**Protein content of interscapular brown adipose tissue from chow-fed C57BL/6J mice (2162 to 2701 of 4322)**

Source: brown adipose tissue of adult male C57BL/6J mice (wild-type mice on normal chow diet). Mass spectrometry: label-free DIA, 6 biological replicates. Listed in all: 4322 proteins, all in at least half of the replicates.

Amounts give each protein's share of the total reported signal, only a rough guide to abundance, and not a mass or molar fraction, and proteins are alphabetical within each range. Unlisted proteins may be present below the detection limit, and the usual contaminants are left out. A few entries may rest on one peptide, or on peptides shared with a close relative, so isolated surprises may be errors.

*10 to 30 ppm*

| Gene | Name |
| --- | --- |
| Abca6 | ATP-binding cassette sub-family A member 6 |
| Abcd1 | ATP-binding cassette sub-family D member 1 |
| Abcf1 | ATP-binding cassette sub-family F member 1 |
| Abhd12 | Lysophosphatidylserine lipase ABHD12 |
| Abhd6 | Monoacylglycerol lipase ABHD6 |
| Abi1 | Abl interactor 1 |
| Ablim2 | Actin-binding LIM protein 2 |
| Ablim3 | Actin-binding LIM protein 3 |
| Abraxas2 | BRISC complex subunit Abraxas 2 |
| Acp2 | Lysosomal acid phosphatase |
| Acsl4 | Long-chain-fatty-acid--CoA ligase 4 |
| Actl6b/Actl6a | Actin-like protein 6B |
| Actr10 | Actin-related protein 10 |
| Adi1 | Acireductone dioxygenase |
| Ago2 | Protein argonaute-2 |
| Agrn | Agrin |
| Agt | Angiotensinogen |
| Ahcyl2 | Putative adenosylhomocysteinase 3 |
| Aimp2 | Aminoacyl tRNA synthase complex-interacting multifunctional protein 2 |
| Aip | AH receptor-interacting protein |
| Akap12 | A-kinase anchor protein 12 |
| Akr1b8 | Aldose reductase-related protein 2 |
| Akt1s1 | Proline-rich AKT1 substrate 1 |
| Aldh1a1 | Aldehyde dehydrogenase 1A1 |
| Alg2 | Alpha-1,3/1,6-mannosyltransferase ALG2 |
| Alpl | Alkaline phosphatase, tissue-nonspecific isozyme |
| Anapc5 | Anaphase-promoting complex subunit 5 |
| Ank2 | Ankyrin-2 |
| Ankfy1 | Rabankyrin-5 |
| Ankrd2 | Ankyrin repeat domain-containing protein 2 |
| Ano10 | Anoctamin-10 |
| Apod | Apolipoprotein D |
| Araf | Serine/threonine-protein kinase A-Raf |
| Arfgap2 | ADP-ribosylation factor GTPase-activating protein 2 |
| Arfip1 | Arfaptin-1 |
| Arglu1 | Arginine and glutamate-rich protein 1 |
| Arhgap17 | Rho GTPase-activating protein 17 |
| Arhgdib | Rho GDP-dissociation inhibitor 2 |
| Arhgef12 | Rho guanine nucleotide exchange factor 12 |
| Arhgef2 | Rho guanine nucleotide exchange factor 2 |
| Arl5a | ADP-ribosylation factor-like protein 5A |
| Armc10 | Armadillo repeat-containing protein 10 |
| Asap1 | Arf-GAP with SH3 domain, ANK repeat and PH domain-containing protein 1 |
| Atg3 | Ubiquitin-like-conjugating enzyme ATG3 |
| Atg7 | Ubiquitin-like modifier-activating enzyme ATG7 |
| Atp6v0a1 | V-type proton ATPase 116 kDa subunit a 1 |
| Atp6v1c1 | V-type proton ATPase subunit C 1 |
| Atp6v1g1 | V-type proton ATPase subunit G 1 |
| Atp6v1h | V-type proton ATPase subunit H |
| Babam2 | BRISC and BRCA1-A complex member 2 |
| Bag1 | BAG family molecular chaperone regulator 1 |
| Bag2 | BAG family molecular chaperone regulator 2 |
| Bag3 | BAG family molecular chaperone regulator 3 |
| Basp1 | Brain acid soluble protein 1 |
| Bcas3 | BCAS3 microtubule associated cell migration factor |
| Bclaf1 | Bcl-2-associated transcription factor 1 |
| Bhmt | Betaine--homocysteine S-methyltransferase 1 |
| Bmp7/Bmp5 | Bone morphogenetic protein 7 |
| Bnip1 | Vesicle transport protein SEC20 |
| Bnip3 | BCL2/adenovirus E1B 19 kDa protein-interacting protein 3 |
| Bnip3l | BCL2/adenovirus E1B 19 kDa protein-interacting protein 3-like |
| Bpnt2 | Golgi-resident adenosine 3',5'-bisphosphate 3'-phosphatase |
| Brox | BRO1 domain-containing protein BROX |
| C8b | Complement component C8 beta chain |
| Ca13 | Carbonic anhydrase 13 |
| Cacna2d1 | Voltage-dependent calcium channel subunit alpha-2/delta-1 |
| Camk2a | Calcium/calmodulin-dependent protein kinase type II subunit alpha |
| Camk2g | Calcium/calmodulin-dependent protein kinase type II subunit gamma |
| Cap2 | Adenylyl cyclase-associated protein 2 |
| Carnmt1 | Carnosine N-methyltransferase |
| Casp3 | Caspase-3 |
| Ccar1 | Cell division cycle and apoptosis regulator protein 1 |
| Cd163 | Scavenger receptor cysteine-rich type 1 protein M130 |
| Cd200 | OX-2 membrane glycoprotein |
| Cd2ap | CD2-associated protein |
| Cdc42bpb | Serine/threonine-protein kinase MRCK beta |
| Cdc5l | Cell division cycle 5-like protein |
| Cds2 | Phosphatidate cytidylyltransferase 2 |
| Cend1 | Cell cycle exit and neuronal differentiation protein 1 |
| Cfp | Properdin |
| Chd4 | Chromodomain-helicase-DNA-binding protein 4 |
| Ciao1 | Probable cytosolic iron-sulfur protein assembly protein CIAO1 |
| Cic | Protein capicua homolog |
| Clasp2 | CLIP-associating protein 2 |
| Clec10a | C-type lectin domain family 10 member A |
| Cma1 | Chymase |
| Cnot10 | CCR4-NOT transcription complex subunit 10 |
| Cnpy2 | Protein canopy homolog 2 |
| Col14a1 | Collagen alpha-1(XIV) chain |
| Col3a1 | Collagen alpha-1(III) chain |
| Col4a1 | Collagen alpha-1(IV) chain |
| Colgalt1 | Procollagen galactosyltransferase 1 |
| Copg2 | Coatomer subunit gamma-2 |
| Cops7a | COP9 signalosome complex subunit 7a |
| Copz2 | Coatomer subunit zeta-2 |
| Coq10b | Coenzyme Q-binding protein COQ10 homolog B, mitochondrial |
| Coro1c | Coronin-1C |
| Cox16 | Cytochrome c oxidase assembly protein COX16 homolog, mitochondrial |
| Cox6a1 | Cytochrome c oxidase subunit 6A1, mitochondrial |
| Cpsf6 | Cleavage and polyadenylation specificity factor subunit 6 |
| Creb1 | Cyclic AMP-responsive element-binding protein 1 |
| Crip1 | Cysteine-rich protein 1 |
| Crip2 | Cysteine-rich protein 2 |
| Csnk1a1 | Casein kinase I isoform alpha |
| Csnk1g2/Csnk1g3 | Casein kinase I isoform gamma-2 |
| Csnk2a1 | Casein kinase II subunit alpha |
| Csrp2 | Cysteine and glycine-rich protein 2 |
| Ctnnb1 | Catenin beta-1 |
| Cul1 | Cullin-1 |
| Cul3 | Cullin-3 |
| Cul4a | Cullin-4A |
| Cyth3/Cyth2/Cyth1 | Cytohesin-3 |
| D17h6s53e | Uncharacterized protein C6orf47 homolog |
| D2hgdh | D-2-hydroxyglutarate dehydrogenase, mitochondrial |
| Dars2 | Aspartate--tRNA ligase, mitochondrial |
| Dazap1 | DAZ-associated protein 1 |
| Dctn4 | Dynactin subunit 4 |
| Ddx46 | Probable ATP-dependent RNA helicase DDX46 |
| Decr2 | Peroxisomal 2,4-dienoyl-CoA reductase [(3E)-enoyl-CoA-producing] |
| Dek | Protein DEK |
| Derl2 | Derlin-2 |
| Dgat2 | Diacylglycerol O-acyltransferase 2 |
| Dis3 | Exosome complex exonuclease RRP44 |
| Dlgap4 | Disks large-associated protein 4 |
| Dnajb11 | DnaJ homolog subfamily B member 11 |
| Dnajb2 | DnaJ homolog subfamily B member 2 |
| Dnajc30 | DnaJ homolog subfamily C member 30, mitochondrial |
| Dnajc8 | DnaJ homolog subfamily C member 8 |
| Dnm1 | Dynamin-1 |
| Dnm3 | Dynamin-3 |
| Dock9 | Dedicator of cytokinesis protein 9 |
| Dpm1 | Dolichol-phosphate mannosyltransferase subunit 1 |
| Dpm3 | Dolichol-phosphate mannosyltransferase subunit 3 |
| Dpp4 | Dipeptidyl peptidase 4 |
| Dpp7 | Dipeptidyl peptidase 2 |
| Dusp23 | Dual specificity protein phosphatase 23 |
| Ecpas | Proteasome adapter and scaffold protein ECM29 |
| Efemp1 | EGF-containing fibulin-like extracellular matrix protein 1 |
| Efhd2 | EF-hand domain-containing protein D2 |
| Efnb1 | Ephrin-B1 |
| Ei24 | Etoposide-induced protein 2.4 |
| Eif1/Eif1b | Eukaryotic translation initiation factor 1 |
| Eif1ax | Eukaryotic translation initiation factor 1A, X-chromosomal |
| Emc10 | ER membrane protein complex subunit 10 |
| Emc7 | Endoplasmic reticulum membrane protein complex subunit 7 |
| Endod1 | Endonuclease domain-containing 1 protein |
| Engase | Cytosolic endo-beta-N-acetylglucosaminidase |
| Entpd6 | Ectonucleoside triphosphate diphosphohydrolase 6 |
| Epb42 | Protein 4.2 |
| Eral1 | GTPase Era, mitochondrial |
| Ero1a | ERO1-like protein alpha |
| Esam | Endothelial cell-selective adhesion molecule |
| Exoc3 | Exocyst complex component 3 |
| Exoc4 | Exocyst complex component 4 |
| Exoc7 | Exocyst complex component 7 |
| F10 | Coagulation factor X |
| F3 | Tissue factor |
| Fabp1 | Fatty acid-binding protein, liver |
| Fam114a2 | Protein FAM114A2 |
| Fam210b | Protein FAM210B, mitochondrial |
| Fam234a | Protein FAM234A |
| Fam241a | Uncharacterized protein FAM241A |
| Fastkd2 | FAST kinase domain-containing protein 2, mitochondrial |
| Fbl | rRNA 2'-O-methyltransferase fibrillarin |
| Fbxo6 | F-box only protein 6 |
| Fdps | Farnesyl pyrophosphate synthase |
| Fdx2 | Ferredoxin-2, mitochondrial |
| Fnta | Protein farnesyltransferase/geranylgeranyltransferase type-1 subunit alpha |
| Fntb | Protein farnesyltransferase subunit beta |
| Foxred1 | FAD-dependent oxidoreductase domain-containing protein 1 |
| Fry | Protein furry homolog |
| Fuca1 | Tissue alpha-L-fucosidase |
| Fuom | Fucose mutarotase |
| Fyco1 | FYVE and coiled-coil domain-containing protein 1 |
| G3bp1 | Ras GTPase-activating protein-binding protein 1 |
| G3bp2 | Ras GTPase-activating protein-binding protein 2 |
| Ganc | Neutral alpha-glucosidase C |
| Gapdhs | Glyceraldehyde-3-phosphate dehydrogenase, testis-specific |
| Gapvd1 | GTPase-activating protein and VPS9 domain-containing protein 1 |
| Gar1 | H/ACA ribonucleoprotein complex subunit 1 |
| Gatb | Glutamyl-tRNA(Gln) amidotransferase subunit B, mitochondrial |
| Gbp3 | Guanylate-binding protein 3 |
| Gbp6 | Guanylate-binding protein 6 |
| Gbp7 | Guanylate-binding protein 7 |
| Gclc | Glutamate--cysteine ligase catalytic subunit |
| Gde1 | Glycerophosphodiester phosphodiesterase 1 |
| Gfpt1 | Glutamine--fructose-6-phosphate aminotransferase [isomerizing] 1 |
| Git1 | ARF GTPase-activating protein GIT1 |
| Gja1 | Gap junction alpha-1 protein |
| Gnpda1 | Glucosamine-6-phosphate deaminase 1 |
| Gns | N-acetylglucosamine-6-sulfatase |
| Golt1b | Vesicle transport protein GOT1B |
| Gpat4 | Glycerol-3-phosphate acyltransferase 4 |
| Gpc4 | Glypican-4 |
| Gsk3b | Glycogen synthase kinase-3 beta |
| Gtf2i | General transcription factor II-I |
| Guf1 | Translation factor Guf1, mitochondrial |
| Gusb | Beta-glucuronidase |
| Gvin1 | Interferon-induced very large GTPase 1 |
| H2-Q10 | H-2 class I histocompatibility antigen, Q10 alpha chain |
| Hbb-bh0/Hbb-bh1 | Hemoglobin subunit beta-H0 |
| Hdgfl2 | Hepatoma-derived growth factor-related protein 2 |
| Hexb | Beta-hexosaminidase subunit beta |
| Hmgb3 | High mobility group protein B3 |
| Hnrnpul1 | Heterogeneous nuclear ribonucleoprotein U-like protein 1 |
| Hpcal1 | Hippocalcin-like protein 1 |
| Hs1bp3 | HCLS1-binding protein 3 |
| Hscb | Iron-sulfur cluster co-chaperone protein HscB |
| Huwe1 | E3 ubiquitin-protein ligase HUWE1 |
| Igf2r | Cation-independent mannose-6-phosphate receptor |
| Igkv6-17 | Immunoglobulin kappa chain variable 6-17 |
| Iigp1 | Interferon-inducible GTPase 1 |
| Ilf2 | Interleukin enhancer-binding factor 2 |
| Ipo9 | Importin-9 |
| Irf3 | Interferon regulatory factor 3 |
| Irgq | Immunity-related GTPase family Q protein |
| Itih2 | Inter-alpha-trypsin inhibitor heavy chain H2 |
| Itih4 | Inter alpha-trypsin inhibitor, heavy chain 4 |
| Itprid2 | Protein ITPRID2 |
| Kdsr | 3-ketodihydrosphingosine reductase |
| Klc4 | Kinesin light chain 4 |
| Kyat1 | Kynurenine--oxoglutarate transaminase 1 |
| Lactb | Serine beta-lactamase-like protein LACTB, mitochondrial |
| Lamp2 | Lysosome-associated membrane glycoprotein 2 |
| Lclat1 | Lysocardiolipin acyltransferase 1 |
| Lemd2 | LEM domain-containing protein 2 |
| Lima1 | LIM domain and actin-binding protein 1 |
| Lipt2 | Octanoyl-[acyl-carrier-protein]:protein N-octanoyltransferase LIPT2, mitochondrial |
| Lmcd1 | LIM and cysteine-rich domains protein 1 |
| Lnpk | Endoplasmic reticulum junction formation protein lunapark |
| Lonp2 | Lon protease homolog 2, peroxisomal |
| Lrrfip2 | Leucine-rich repeat flightless-interacting protein 2 |
| Lss | Lanosterol synthase |
| Lyn | Tyrosine-protein kinase Lyn |
| Lyplal1 | Lysophospholipase-like protein 1 |
| Maip1 | m-AAA protease-interacting protein 1, mitochondrial |
| Man2c1 | Alpha-mannosidase 2C1 |
| Map2k4 | Dual specificity mitogen-activated protein kinase kinase 4 |
| Mapk1 | Mitogen-activated protein kinase 1 |
| Mapk12 | Mitogen-activated protein kinase 12 |
| Mapkapk2 | MAP kinase-activated protein kinase 2 |
| Mapre3 | Microtubule-associated protein RP/EB family member 3 |
| Mars2 | Methionine--tRNA ligase, mitochondrial |
| Mbl1 | Mannose-binding protein A |
| Mbl2 | Mannose-binding protein C |
| Mcu | Calcium uniporter protein, mitochondrial |
| Mecp2 | Methyl-CpG-binding protein 2 |
| Mettl26 | Methyltransferase-like 26 |
| Mff | Mitochondrial fission factor |
| Mia2 | Melanoma inhibitory activity protein 2 |
| Mme | Neprilysin |
| Mob4 | MOB-like protein phocein |
| Mogs | Mannosyl-oligosaccharide glucosidase |
| Mrpl11 | Large ribosomal subunit protein uL11m |
| Mrpl27 | Large ribosomal subunit protein bL27m |
| Mrpl3 | Large ribosomal subunit protein uL3m |
| Mrpl40 | Large ribosomal subunit protein mL40 |
| Mrpl46 | Large ribosomal subunit protein mL46 |
| Mrps11 | Small ribosomal subunit protein uS11m |
| Mrps18b | Small ribosomal subunit protein mS40 |
| Mrps31 | Small ribosomal subunit protein mS31 |
| Mrps33 | Small ribosomal subunit protein mS33 |
| Mrps35 | Small ribosomal subunit protein mS35 |
| Msi2 | RNA-binding protein Musashi homolog 2 |
| Mthfs | 5-formyltetrahydrofolate cyclo-ligase |
| Mtif2 | Translation initiation factor IF-2, mitochondrial |
| Mtm1 | Myotubularin |
| Mtus1 | Microtubule-associated tumor suppressor 1 homolog |
| Mxra7 | Matrix-remodeling-associated protein 7 |
| Myh14 | Myosin-14 |
| Mylk2 | Myosin light chain kinase 2, skeletal/cardiac muscle |
| Myo18a | Unconventional myosin-XVIIIa |
| Naa50 | N-alpha-acetyltransferase 50 |
| Naaa | N-acylethanolamine-hydrolyzing acid amidase |
| Naalad2 | N-acetylated-alpha-linked acidic dipeptidase 2 |
| Naca | Nascent polypeptide-associated complex subunit alpha, muscle-specific form |
| Nap1l1 | Nucleosome assembly protein 1-like 1 |
| Napg | Gamma-soluble NSF attachment protein |
| Nars2 | Asparaginyl-tRNA synthetase |
| Nasp | Nuclear autoantigenic sperm protein |
| Ncapd2 | Condensin complex subunit 1 |
| Ndufc2 | NADH dehydrogenase [ubiquinone] 1 subunit C2 |
| Necap2 | Adaptin ear-binding coat-associated protein 2 |
| Nefh | Neurofilament heavy polypeptide |
| Nek7 | Serine/threonine-protein kinase Nek7 |
| Nfib | Nuclear factor 1 B-type |
| Ngly1 | Peptide-N(4)-(N-acetyl-beta-glucosaminyl)asparagine amidase |
| Nherf2 | Na(+)/H(+) exchange regulatory cofactor NHE-RF2 |
| Niban1 | Protein Niban 1 |
| Niban2 | Protein Niban 2 |
| Nif3l1 | NIF3-like protein 1 |
| Nolc1 | Nucleolar and coiled-body phosphoprotein 1 |
| Nop10 | H/ACA ribonucleoprotein complex subunit 3 |
| Nos3 | Nitric oxide synthase 3 |
| Nras | GTPase NRas |
| Nrdc | Nardilysin |
| Nrp1 | Neuropilin-1 |
| Nsun2 | RNA cytosine C(5)-methyltransferase NSUN2 |
| Nt5c | 5'(3')-deoxyribonucleotidase, cytosolic type |
| Nt5c2 | Cytosolic purine 5'-nucleotidase |
| Nudcd3 | NudC domain-containing protein 3 |
| Nudt12 | NAD-capped RNA hydrolase NUDT12 |
| Nudt4 | Diphosphoinositol polyphosphate phosphohydrolase 2 |
| Nudt6 | Nucleoside diphosphate-linked moiety X motif 6 |
| Nup133 | Nuclear pore complex protein Nup133 |
| Nup214 | Nuclear pore complex protein Nup214 |
| Nup85 | Nuclear pore complex protein Nup85 |
| Nup93 | Nuclear pore complex protein Nup93 |
| Orm1 | Alpha-1-acid glycoprotein 1 |
| Osbp | Oxysterol-binding protein 1 |
| Osbpl11 | Oxysterol-binding protein-related protein 11 |
| Osgep | tRNA N6-adenosine threonylcarbamoyltransferase |
| P01723 | Ig lambda-1 chain V region |
| Pacsin3 | Protein kinase C and casein kinase II substrate protein 3 |
| Paip1 | Polyadenylate-binding protein-interacting protein 1 |
| Palld | Palladin |
| Palm | Paralemmin-1 |
| Pam16 | Mitochondrial import inner membrane translocase subunit TIM16 |
| Pank4 | 4'-phosphopantetheine phosphatase |
| Parp1 | Poly [ADP-ribose] polymerase 1 |
| Parp3 | Protein mono-ADP-ribosyltransferase PARP3 |
| Pars2 | Probable proline--tRNA ligase, mitochondrial |
| Pbdc1 | Protein PBDC1 |
| Pdcd10 | Programmed cell death protein 10 |
| Pde4a | 3',5'-cyclic-AMP phosphodiesterase 4A |
| Pdp1 | [Pyruvate dehydrogenase [acetyl-transferring]]-phosphatase 1, mitochondrial |
| Pdxdc1 | Pyridoxal-dependent decarboxylase domain-containing protein 1 |
| Pef1 | Peflin |
| Pex5 | Peroxisomal targeting signal 1 receptor |
| Pfdn2 | Prefoldin subunit 2 |
| Pgm3 | Phosphoacetylglucosamine mutase |
| Phka1 | Phosphorylase b kinase regulatory subunit alpha, skeletal muscle isoform |
| Phkg1 | Phosphorylase b kinase gamma catalytic chain, skeletal muscle/heart isoform |
| Pi4ka | Phosphatidylinositol 4-kinase alpha |
| Picalm | Phosphatidylinositol-binding clathrin assembly protein |
| Pigk | GPI-anchor transamidase |
| Pik3c3 | Phosphatidylinositol 3-kinase catalytic subunit type 3 |
| Pir | Pirin |
| Pitpnc1 | Cytoplasmic phosphatidylinositol transfer protein 1 |
| Pkn1 | Serine/threonine-protein kinase N1 |
| Pla2g6 | 85/88 kDa calcium-independent phospholipase A2 |
| Plscr3 | Phospholipid scramblase 3 |
| Pnn | Pinin |
| Podn | Podocan |
| Pofut2 | GDP-fucose protein O-fucosyltransferase 2 |
| Poglut1 | Protein O-glucosyltransferase 1 |
| Polr2a | DNA-directed RNA polymerase II subunit RPB1 |
| Ppic | Peptidyl-prolyl cis-trans isomerase C |
| Ppp1r1a | Protein phosphatase 1 regulatory subunit 1A |
| Ppp1r9b | Neurabin-2 |
| Ppp2r1b | Serine/threonine-protein phosphatase 2A 65 kDa regulatory subunit A beta isoform |
| Ppp3cb | Serine/threonine-protein phosphatase 2B catalytic subunit beta isoform |
| Ppp5c | Serine/threonine-protein phosphatase 5 |
| Ppp6r1 | Serine/threonine-protein phosphatase 6 regulatory subunit 1 |
| Prep | Prolyl endopeptidase |
| Prkaa2 | 5'-AMP-activated protein kinase catalytic subunit alpha-2 |
| Prkab1 | 5'-AMP-activated protein kinase subunit beta-1 |
| Prkag2 | 5'-AMP-activated protein kinase subunit gamma-2 |
| Prkar2a | cAMP-dependent protein kinase type II-alpha regulatory subunit |
| Prpf40a | Pre-mRNA-processing factor 40 homolog A |
| Psat1 | Phosphoserine aminotransferase |
| Psen1/Psen2 | Presenilin-1 |
| Ptbp3 | Polypyrimidine tract-binding protein 3 |
| Ptcd2 | Pentatricopeptide repeat-containing protein 2, mitochondrial |
| Ptp4a1 | Protein tyrosine phosphatase type IVA 1 |
| Ptpn12 | Tyrosine-protein phosphatase non-receptor type 12 |
| Pts | 6-pyruvoyl tetrahydrobiopterin synthase |
| Pttg1ip | Pituitary tumor-transforming gene 1 protein-interacting protein |
| Purb | Transcriptional regulator protein Pur-beta |
| Pxdn | Peroxidasin homolog |
| Pxn | Paxillin |
| Qsox1 | Sulfhydryl oxidase 1 |
| Rab12 | Ras-related protein Rab-12 |
| Rab22a | Ras-related protein Rab-22A |
| Rab24 | Ras-related protein Rab-24 |
| Rab8a | Ras-related protein Rab-8A |
| Ralgapa2 | Ral GTPase-activating protein subunit alpha-2 |
| Ralgapb | Ral GTPase-activating protein subunit beta |
| Ranbp2 | E3 SUMO-protein ligase RanBP2 |
| Rangap1 | Ran GTPase-activating protein 1 |
| Rap1gds1 | Rap1 GTPase-GDP dissociation stimulator 1 |
| Rbm3 | RNA-binding protein 3 |
| Rbm39 | RNA-binding protein 39 |
| Rcbtb2 | RCC1 and BTB domain-containing protein 2 |
| Rcc1 | Regulator of chromosome condensation |
| Rcc2 | Protein RCC2 |
| Rcn3 | Reticulocalbin-3 |
| Rdh11 | Retinol dehydrogenase 11 |
| Rhag | Ammonium transporter Rh type A |
| Rnps1 | RNA-binding protein with serine-rich domain 1 |
| Rock1 | Rho-associated protein kinase 1 |
| Rpa3 | Replication protein A 14 kDa subunit |
| Rpe | Ribulose-phosphate 3-epimerase |
| Rpl23a | Large ribosomal subunit protein uL23 |
| Rpl27 | Large ribosomal subunit protein eL27 |
| Rpl32 | Large ribosomal subunit protein eL32 |
| Rps7 | Small ribosomal subunit protein eS7 |
| Rsl1d1 | Ribosomal L1 domain-containing protein 1 |
| Rwdd1 | RWD domain-containing protein 1 |
| S100b | Protein S100-B |
| Sardh | Sarcosine dehydrogenase, mitochondrial |
| Scpep1 | Retinoid-inducible serine carboxypeptidase |
| Sdhaf2 | Succinate dehydrogenase assembly factor 2, mitochondrial |
| Sdhaf4 | Succinate dehydrogenase assembly factor 4, mitochondrial |
| Sdsl | Serine dehydratase-like |
| Sec11c | Signal peptidase complex catalytic subunit SEC11C |
| Sec23ip | SEC23-interacting protein |
| Sec61a2 | Protein transport protein Sec61 subunit alpha isoform 2 |
| Sec62 | Translocation protein SEC62 |
| Selenoo | Protein adenylyltransferase SelO, mitochondrial |
| Septin10 | Septin-10 |
| Septin2 | Septin-2 |
| Septin5 | Septin-5 |
| Serpina3m | Serine protease inhibitor A3M |
| Serpina6 | Corticosteroid-binding globulin |
| Serpinf1 | Pigment epithelium-derived factor |
| Sf3a3 | Splicing factor 3A subunit 3 |
| Sft2d2 | Vesicle transport protein SFT2B |
| Sh3bgrl2 | SH3 domain-binding glutamic acid-rich-like protein 2 |
| Shpk | Sedoheptulokinase |
| Sik2 | Serine/threonine-protein kinase SIK2 |
| Skt | Sickle tail protein |
| Slc12a2 | Solute carrier family 12 member 2 |
| Slc12a7 | Solute carrier family 12 member 7 |
| Slc25a24 | Mitochondrial adenyl nucleotide antiporter SLC25A24 |
| Slc25a46 | Mitochondrial outer membrane protein SLC25A46 |
| Slc28a1/Slc28a2 | Sodium/nucleoside cotransporter 1 |
| Slc35f6 | Solute carrier family 35 member F6 |
| Slc44a1 | Choline transporter-like protein 1 |
| Slirp | SRA stem-loop-interacting RNA-binding protein, mitochondrial |
| Smad4 | Mothers against decapentaplegic homolog 4 |
| Smarca5 | SWI/SNF-related matrix-associated actin-dependent regulator of chromatin subfamily A member 5 |
| Smc1a | Structural maintenance of chromosomes protein 1A |
| Smpdl3a | Cyclic GMP-AMP phosphodiesterase SMPDL3A |
| Smu1 | WD40 repeat-containing protein SMU1 |
| Smyd5 | Protein-lysine N-trimethyltransferase SMYD5 |
| Snap29 | Synaptosomal-associated protein 29 |
| Snrnp40 | U5 small nuclear ribonucleoprotein 40 kDa protein |
| Snrpf | Small nuclear ribonucleoprotein F |
| Snw1 | SNW domain-containing protein 1 |
| Snx1 | Sorting nexin-1 |
| Snx12 | Sorting nexin-12 |
| Snx27 | Sorting nexin-27 |
| Snx9 | Sorting nexin-9 |
| Sorbs3 | Vinexin |
| Sorcs2 | VPS10 domain-containing receptor SorCS2 |
| Sparc | SPARC |
| Spcs2 | Signal peptidase complex subunit 2 |
| Spryd4 | SPRY domain-containing protein 4 |
| Srp9 | Signal recognition particle 9 kDa protein |
| Srrm1 | Serine/arginine repetitive matrix protein 1 |
| Srrm2 | Serine/arginine repetitive matrix protein 2 |
| Ssr4 | Translocon-associated protein subunit delta |
| Stat3 | Signal transducer and activator of transcription 3 |
| Stk24 | Serine/threonine-protein kinase 24 |
| Stk38 | Serine/threonine-protein kinase 38 |
| Strn | Striatin |
| Stub1 | E3 ubiquitin-protein ligase CHIP |
| Stx12 | Syntaxin-12 |
| Stx7 | Syntaxin-7 |
| Stxbp2 | Syntaxin-binding protein 2 |
| Swap70 | Switch-associated protein 70 |
| Syn2 | Synapsin-2 |
| Tbc1d4 | TBC1 domain family member 4 |
| Tbce | Tubulin-specific chaperone E |
| Tbl2 | Transducin beta-like protein 2 |
| Tecpr1 | Tectonin beta-propeller repeat-containing protein 1 |
| Terf2ip | Telomeric repeat-binding factor 2-interacting protein 1 |
| Tfrc | Transferrin receptor protein 1 |
| Tgfb1i1 | Transforming growth factor beta-1-induced transcript 1 protein |
| Tgfbi | Transforming growth factor-beta-induced protein ig-h3 |
| Thbs1 | Thrombospondin-1 |
| Thnsl1 | Threonine synthase-like 1 |
| Thnsl2 | Threonine synthase-like 2 |
| Thop1 | Thimet oligopeptidase |
| Thrap3 | Thyroid hormone receptor-associated protein 3 |
| Timm10b | Mitochondrial import inner membrane translocase subunit Tim10 B |
| Timm17a | Mitochondrial import inner membrane translocase subunit Tim17-A |
| Tk2 | Thymidine kinase 2, mitochondrial |
| Tm9sf2 | Transmembrane 9 superfamily member 2 |
| Tm9sf4 | Transmembrane 9 superfamily member 4 |
| Tmed1 | Transmembrane emp24 domain-containing protein 1 |
| Tmem120b | Transmembrane protein 120B |
| Tmem160 | Transmembrane protein 160 |
| Tmem182 | Transmembrane protein 182 |
| Tmem19 | Transmembrane protein 19 |
| Tmem223 | Transmembrane protein 223 |
| Tmem30a | Cell cycle control protein 50A |
| Tmem33 | Transmembrane protein 33 |
| Tmem38a | Trimeric intracellular cation channel type A |
| Tmem45b | Transmembrane protein 45B |
| Tmx2 | Thioredoxin-related transmembrane protein 2 |
| Tollip | Toll-interacting protein |
| Tom1 | Target of Myb1 membrane trafficking protein |
| Top3b | DNA topoisomerase 3-beta-1 |
| Tpd52 | Tumor protein D52 |
| Tpr | Nucleoprotein TPR |
| Tprkb | EKC/KEOPS complex subunit Tprkb |
| Trabd | TraB domain-containing protein |
| Trappc1 | Trafficking protein particle complex subunit 1 |
| Trappc11 | Trafficking protein particle complex subunit 11 |
| Trappc13 | Trafficking protein particle complex subunit 13 |
| Trappc5 | Trafficking protein particle complex subunit 5 |
| Trim25 | E3 ubiquitin/ISG15 ligase TRIM25 |
| Trip10 | Cdc42-interacting protein 4 |
| Tsg101 | Tumor susceptibility gene 101 protein |
| Ttc1 | Tetratricopeptide repeat protein 1 |
| Ttll12 | Tubulin--tyrosine ligase-like protein 12 |
| Tubb3 | Tubulin beta-3 chain |
| Tubg1 | Tubulin gamma-1 chain |
| Twf1 | Twinfilin-1 |
| U2surp | U2 snRNP-associated SURP motif-containing protein |
| Uaca | Uveal autoantigen with coiled-coil domains and ankyrin repeats |
| Ubap2l | Ubiquitin-associated protein 2-like |
| Ube2r2 | Ubiquitin-conjugating enzyme E2 R2 |
| Ubqln1 | Ubiquilin-1 |
| Ubqln2 | Ubiquilin-2 |
| Uchl5 | Ubiquitin carboxyl-terminal hydrolase isozyme L5 |
| Ufd1 | Ubiquitin recognition factor in ER-associated degradation protein 1 |
| Ufl1 | E3 UFM1-protein ligase 1 |
| Usp39 | Ubiquitin carboxyl-terminal hydrolase 39 |
| Usp4 | Ubiquitin carboxyl-terminal hydrolase 4 |
| Vac14 | Protein VAC14 homolog |
| Vat1l | Synaptic vesicle membrane protein VAT-1 homolog-like |
| Vma21 | Vacuolar ATPase assembly integral membrane protein Vma21 |
| Vps36 | Vacuolar protein-sorting-associated protein 36 |
| Vrk1 | Serine/threonine-protein kinase VRK1 |
| Wars2 | Tryptophan--tRNA ligase, mitochondrial |
| Wasl | Actin nucleation-promoting factor WASL |
| Wbp2 | WW domain-binding protein 2 |
| Wdr18 | WD repeat-containing protein 18 |
| Wdr48 | WD repeat-containing protein 48 |
| Wdr5 | WD repeat-containing protein 5 |
| Wdr77 | Methylosome protein WDR77 |
| Wwp1 | NEDD4-like E3 ubiquitin-protein ligase WWP1 |
| Xpo4 | Exportin-4 |
| Yars2 | Tyrosine--tRNA ligase, mitochondrial |
| Zbtb8os | Protein archease |
| Zfpl1 | Zinc finger protein-like 1 |
| Zpr1 | Zinc finger protein ZPR1 |